# gltA, Citrate synthase, Pseudomonas aeruginosa

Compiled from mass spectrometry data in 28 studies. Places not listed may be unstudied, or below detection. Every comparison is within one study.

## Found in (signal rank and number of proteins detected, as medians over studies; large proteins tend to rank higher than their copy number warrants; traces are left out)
* cultured cells (Pseudomonas aeruginosa with Pseudomonas phage WCHPA-P1) [#85 of 3400 (1 study)]
* pellicle biofilm [#64 of 1800 (1 study)]
* cultured cells [#130 of 2500 (18 studies, middle half 67 to 190)]
* cultured cells (Pseudomonas aeruginosa with Pseudomonas phage phiKZ) [#200 of 3000 (2 studies, 130 to 260)]
* intracellular in epithelial cells (Pseudomonas aeruginosa with Homo sapiens) [#260 of 4200 (1 study)]
* cultured cells (Pseudomonas aeruginosa with Achromobacter xylosoxidans) [#330 of 840 (1 study)]

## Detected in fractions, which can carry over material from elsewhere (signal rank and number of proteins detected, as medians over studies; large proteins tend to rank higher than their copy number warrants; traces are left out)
* cultured cells, culture medium [#43 of 440 (3 studies, 21 to 110)]
* cultured cells, soluble fraction [#200 of 2200 (1 study)]
* cultured cells, membranes [#260 of 3600 (1 study)]
* cultured cells, extracellular vesicles [#230 of 1500 (2 studies, 140 to 330)]

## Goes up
* oxaborole-resistant mutant 5 vs wild type [Pseudomonas aeruginosa cultured in LB medium to early stationary phase]: 1.6× (n=4)
* nutrient-replete growth vs 48 h nitrogen starvation [Pseudomonas aeruginosa UCBPP-PA14 cells in MOPS minimal medium]: 1.6× (n=4)

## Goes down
* SsoPox W263I lactonase vs inactive SsoPox 5A8 [Pseudomonas aeruginosa PA14 cultures]: 1.7× (n=4)
* GcL lactonase vs inactive SsoPox 5A8 [Pseudomonas aeruginosa PA14 cultures]: 2.1× (n=4)
* SsoPox W263I plus GcL lactonases vs inactive SsoPox 5A8 [Pseudomonas aeruginosa PA14 cultures]: 2.1× (n=4)

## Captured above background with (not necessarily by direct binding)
* heme probe IW02 vs DMSO [probe-labelled, biotin-enriched proteins from Pseudomonas aeruginosa PAO1 cells]: 2.8× (n=4)